# Chlorocebus sabaeus RRP12, Ribosomal RNA processing 12 homolog

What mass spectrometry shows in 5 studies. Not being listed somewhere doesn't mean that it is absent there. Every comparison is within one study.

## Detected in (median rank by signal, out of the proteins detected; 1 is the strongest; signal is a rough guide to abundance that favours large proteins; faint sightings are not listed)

Vero E6 cells (Chlorocebus sabaeus with Severe acute respiratory syndrome coronavirus 2)	no. 980 of 4400 (3 studies, 570 to 1600)
Vero E6 cells	no. 1100 of 5100 (2 studies, 910 to 1200)
COS-7 cells	no. 1300 of 7900 (1 study)

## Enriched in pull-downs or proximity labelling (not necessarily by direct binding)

GFP-Rac1 Q61L pull-down vs GFP alone — anti-GFP pull-downs from transfected COS7 cells — quantified only in Rac1 Q61L (n=3)
GFP-Rac1 P29S/Q61L pull-down vs GFP alone — anti-GFP pull-downs from transfected COS7 cells — quantified only in Rac1 P29S/Q61L (n=3)